## Pleurotus ostreatus PLEOSDRAFT_1053014 40S ribosomal protein S6

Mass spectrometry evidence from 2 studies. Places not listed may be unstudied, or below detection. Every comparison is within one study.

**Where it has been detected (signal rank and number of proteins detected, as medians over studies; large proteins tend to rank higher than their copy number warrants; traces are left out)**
• cultured cells	no. 97 of 3500 (2 studies, 92 to 100)

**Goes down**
• xylose only vs glucose only as carbon source, in Pleurotus ostreatus mycelium grown in submerged culture: 1.9-fold (n=2)
• 30% glucose/70% xylose vs glucose only as carbon source, in Pleurotus ostreatus mycelium grown in submerged culture: 1.8-fold (n=2)